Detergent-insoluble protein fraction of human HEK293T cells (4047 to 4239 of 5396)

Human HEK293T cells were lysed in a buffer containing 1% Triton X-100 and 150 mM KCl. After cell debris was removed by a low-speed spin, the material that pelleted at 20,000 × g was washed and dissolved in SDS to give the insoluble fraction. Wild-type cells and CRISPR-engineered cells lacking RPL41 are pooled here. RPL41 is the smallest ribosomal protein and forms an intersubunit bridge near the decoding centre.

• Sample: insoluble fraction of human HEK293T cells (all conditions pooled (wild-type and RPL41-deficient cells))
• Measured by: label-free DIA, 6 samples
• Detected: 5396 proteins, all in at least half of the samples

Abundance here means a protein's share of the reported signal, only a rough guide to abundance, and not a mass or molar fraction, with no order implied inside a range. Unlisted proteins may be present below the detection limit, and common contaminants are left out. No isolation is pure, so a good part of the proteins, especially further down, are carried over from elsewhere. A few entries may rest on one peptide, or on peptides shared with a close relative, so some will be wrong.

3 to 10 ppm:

| gene name | protein id | usual location |
| --- | --- | --- |
| AASDHPPT | Q9NRN7 | cytoplasm and cytosol |
| ABHD6 | Q9BV23 | late endosome membrane and lysosome |
| ADGRL2 | O95490 | postsynaptic cell membrane |
| AFG2A | Q8NB90 | cytoplasm and mitochondrion |
| ANKRD11 | Q6UB99 | nucleus |
| ARHGEF7 | Q14155 | cell junction and focal adhesion |
| ASTE1 | Q2TB18 |  |
| ATG4B | Q9Y4P1 | cytoplasm and cytosol |
| ATL3 | Q6DD88 | endoplasmic reticulum |
| ATXN7L3B | Q96GX2 | cytoplasm |
| AUH | Q13825 | mitochondrion |
| BUD23 | O43709 | nucleus and nucleoplasm |
| C1GALT1C1 | Q96EU7 | membrane |
| C1orf198 | Q9H425 | cytoplasm |
| CBFB | Q13951 | nucleus |
| CCDC18 | Q5T9S5 | cytoplasm and cytoskeleton |
| CCDC6 | Q16204 | cytoplasm and cytoskeleton |
| CCPG1 | Q9ULG6 | cytoplasmic granule membrane |
| CD58 | P19256 | cell membrane |
| CDC42BPA | Q5VT25 | cytoplasm and cell projection |
| CDK9 | P50750 | nucleus and cytoplasm |
| CEBPG | P53567 | nucleus |
| CEP295 | Q9C0D2 | cytoplasm and cytoskeleton |
| CNOT4 | O95628 | cytoplasm and nucleus |
| CNOT7 | Q9UIV1 | nucleus and cytoplasm |
| COG3 | Q96JB2 | Golgi |
| COG4 | Q9H9E3 | cytoplasm and cytosol |
| COPE | O14579 | cytoplasm and Golgi |
| CPAP | Q9HC77 | cytoplasm and cytoskeleton |
| CRAMP1 | Q96RY5 | nucleus |
| CRAT | P43155 | endoplasmic reticulum and peroxisome |
| CRTC2 | Q53ET0 | cytoplasm and nucleus |
| CTU2 | Q2VPK5 | cytoplasm |
| CWF19L1 | Q69YN2 |  |
| DCAF8 | Q5TAQ9 | nucleus and cytoplasm |
| DEGS1 | O15121 | mitochondrion and endoplasmic reticulum |
| DHX34 | Q14147 |  |
| DNAJC2 | Q99543 | nucleus and cytoplasm |
| DNPEP | Q9ULA0 | cytoplasm |
| DOHH | Q9BU89 |  |
| DPH5 | Q9H2P9 |  |
| DPY19L1 | Q2PZI1 | endoplasmic reticulum |
| DUS3L | Q96G46 |  |
| EHHADH | Q08426 | peroxisome |
| EPHA2 | P29317 | cell membrane and cell projection |
| ETAA1 | Q9NY74 | nucleus |
| EXT2 | Q93063 | Golgi and endoplasmic reticulum |
| EYA3 | Q99504 | cytoplasm and nucleus |
| F13A1 | P00488 | cytoplasm and secreted |
| FAIM | Q9NVQ4 | cytoplasm |
| FAM162A | Q96A26 | mitochondrion |
| FBXO3 | Q9UK99 | nucleus |
| FBXO7 | Q9Y3I1 | cytoplasm and nucleus |
| FLAD1 | Q8NFF5 | mitochondrion and cytoplasm |
| FNDC3A | Q9Y2H6 | Golgi |
| FOCAD | Q5VW36 | cell junction and focal adhesion |
| FUT4 | P22083 | Golgi |
| GAS1 | P54826 | cell membrane |
| GCFC2 | P16383 | nucleus and nucleoplasm |
| GDI1 | P31150 | cytoplasm and Golgi |
| GHDC | Q8N2G8 | endoplasmic reticulum and nucleus |
| GINS3 | Q9BRX5 | nucleus and chromosome |
| GJC1 | P36383 | cell membrane and cell junction |
| GLG1 | Q92896 | Golgi and cytoplasm |
| GLIPR2 | Q9H4G4 | Golgi |
| GMDS | O60547 |  |
| GMFB | P60983 |  |
| GOLGA2 | Q08379 | Golgi and endoplasmic reticulum |
| GPAM | Q9HCL2 | mitochondrion |
| GRAMD1A | Q96CP6 | endoplasmic reticulum and cell membrane |
| HAUS2 | Q9NVX0 | cytoplasm and cytoskeleton |
| HAUS5 | O94927 | cytoplasm and cytoskeleton |
| HEXA | P06865 | lysosome |
| HIBADH | P31937 | mitochondrion |
| HLA-B | P01889 | cell membrane and endoplasmic reticulum |
| HMGCR | P04035 | endoplasmic reticulum and peroxisome |
| HOXB13 | Q92826 | nucleus |
| IFIT5 | Q13325 | cell projection and ruffle membrane |
| IFT172 | Q9UG01 | cell projection and cilium |
| ING4 | Q9UNL4 | nucleus |
| INTS6L | Q5JSJ4 |  |
| ITPRIP | Q8IWB1 | cell membrane and nucleus |
| KAT2A | Q92830 | nucleus and chromosome |
| KDM6B | O15054 | nucleus |
| KIF21A | Q7Z4S6 | cytoplasm and cytoskeleton |
| KSR1 | Q8IVT5 | cytoplasm and membrane |
| LLGL1 | Q15334 | early endosome membrane and Golgi |
| LZTFL1 | Q9NQ48 | cytoplasm |
| LZTR1 | Q8N653 | endomembrane system and recycling endosome |
| MAP1S | Q66K74 | nucleus and cytoplasm |
| MBIP | Q9NS73 | nucleus and cytoplasm |
| METTL15 | A6NJ78 | mitochondrion |
| METTL2B | Q6P1Q9 | cytoplasm |
| MMS19 | Q96T76 | nucleus and cytoplasm |
| MOSPD2 | Q8NHP6 | endoplasmic reticulum |
| MPP2 | Q14168 | cytoplasm and cytoskeleton |
| MRM1 | Q6IN84 | mitochondrion |
| MRPS18C | Q9Y3D5 | mitochondrion |
| MSRB2 | Q9Y3D2 | mitochondrion |
| MTMR1 | Q13613 | cell membrane and cytoplasm |
| MTMR4 | Q9NYA4 | early endosome membrane and recycling endosome membrane |
| MTMR6 | Q9Y217 | cytoplasm and endoplasmic reticulum |
| MYO1E | Q12965 | cytoplasm and cytoskeleton |
| NABP2 | Q9BQ15 | nucleus |
| NACC1 | Q96RE7 | nucleus and cytoplasm |
| NCKIPSD | Q9NZQ3 | nucleus |
| NEO1 | Q92859 | cell membrane |
| NEU2 | Q9Y3R4 | cytoplasm and cytosol |
| NEURL4 | Q96JN8 | cytoplasm and cytoskeleton |
| NT5DC1 | Q5TFE4 |  |
| NTN1 | O95631 | secreted and cytoplasm |
| NUDCD1 | Q96RS6 | cytoplasm and nucleus |
| OTUD3 | Q5T2D3 | cytoplasm and nucleus |
| OTUD6B | Q8N6M0 |  |
| OXNAD1 | Q96HP4 |  |
| PAK4 | O96013 | cytoplasm |
| PAN2 | Q504Q3 | cytoplasm and p-body |
| PATL1 | Q86TB9 | cytoplasm and p-body |
| PBX2 | P40425 | nucleus |
| PDZD8 | Q8NEN9 | endoplasmic reticulum |
| PEX5 | P50542 | cytoplasm and cytosol |
| PHF1 | O43189 | nucleus and cytoplasm |
| PHF20L1 | A8MW92 | nucleus |
| PIGS | Q96S52 | endoplasmic reticulum |
| PIK3R4 | Q99570 | late endosome and cytoplasmic vesicle |
| PIP4K2A/PIP4K2B | P48426 | cell membrane and nucleus |
| POLE4 | Q9NR33 | nucleus |
| POLR3C | Q9BUI4 | nucleus |
| POLR3E | Q9NVU0 | nucleus |
| PPIP5K2 | O43314 | cytoplasm and cytosol |
| PPOX | P50336 | mitochondrion |
| PPP1R7 | Q15435 | nucleus |
| PPP2R1B | P30154 |  |
| PRKD3 | O94806 | cytoplasm and membrane |
| PRPSAP1 | Q14558 |  |
| PSMB2 | P49721 | cytoplasm and nucleus |
| PSMB3 | P49720 | cytoplasm and nucleus |
| PSME1 | Q06323 |  |
| PUSL1 | Q8N0Z8 |  |
| PWWP3A | Q2TAK8 | nucleus |
| PYCR3 | Q53H96 | cytoplasm |
| RAB22A | Q9UL26 | endosome membrane and cell membrane |
| RAB34 | Q9BZG1 | cytoplasm and Golgi |
| RAB5B | P61020 | cell membrane and early endosome membrane |
| RAB6B | Q9NRW1 | Golgi and endoplasmic reticulum |
| RASAL1 | O95294 |  |
| RCC1L | Q96I51 | mitochondrion |
| REXO1 | Q8N1G1 | nucleus |
| RIOK2 | Q9BVS4 | cytoplasm |
| RNMT | O43148 | nucleus |
| RP9 | Q8TA86 | nucleus |
| RWDD1 | Q9H446 |  |
| SCAI | Q8N9R8 | membrane and nucleus |
| SERPINB8 | P50452 | cytoplasm |
| SESN2 | P58004 | cytoplasm |
| SHMT1 | P34896 | cytoplasm |
| SHOC2 | Q9UQ13 | cytoplasm and nucleus |
| SLC27A2 | O14975 | endoplasmic reticulum and peroxisome |
| SLC31A1 | O15431 | cell membrane and early endosome membrane |
| SMG7 | Q92540 | cytoplasm and nucleus |
| SPIN4 | Q56A73 | cytoplasm and nucleus |
| STARD7 | Q9NQZ5 | mitochondrion |
| STRN | O43815 | cytoplasm and membrane |
| TACC3 | Q9Y6A5 | cytoplasm and cytoskeleton |
| TAF10 | Q12962 | nucleus |
| TAOK1 | Q7L7X3 | cytoplasm |
| TARBP1 | Q13395 |  |
| TFE3 | P19532 | cytoplasm and cytosol |
| TMEM123 | Q8N131 | membrane |
| TOM1L1 | O75674 | Golgi and endosome membrane |
| TOMM34 | Q15785 | cytoplasm and mitochondrion |
| TPRN | Q4KMQ1 | cell projection and stereocilium |
| TRAPPC3 | O43617 | Golgi and endoplasmic reticulum |
| TSR3 | Q9UJK0 | cytoplasm |
| TTC27 | Q6P3X3 |  |
| TTLL4 | Q14679 | cytoplasm and cell projection |
| UACA | Q9BZF9 | nucleus and cytoplasm |
| UBAP2 | Q5T6F2 | nucleus and chromosome |
| UBE2V1 | Q13404 | nucleus |
| UBTD1 | Q9HAC8 |  |
| UBXN6 | Q9BZV1 | cytoplasm and cytosol |
| USP4 | Q13107 | cytoplasm and nucleus |
| VKORC1L1 | Q8N0U8 | endoplasmic reticulum |
| VPS28 | Q9UK41 | cell membrane and late endosome membrane |
| VPS41 | P49754 | endosome membrane and late endosome membrane |
| VPS52 | Q8N1B4 | Golgi and endosome membrane |
| WRAP53 | Q9BUR4 | nucleus and cajal body |
| XPNPEP1 | Q9NQW7 | cytoplasm and cytosol |
| ZBTB7A | O95365 | nucleus |
| ZNF107 | Q9UII5 | nucleus |
| ZNF205 | O95201 | nucleus |
| ZNF557 | Q8N988 | nucleus |
| ZNF8 | P17098 | nucleus |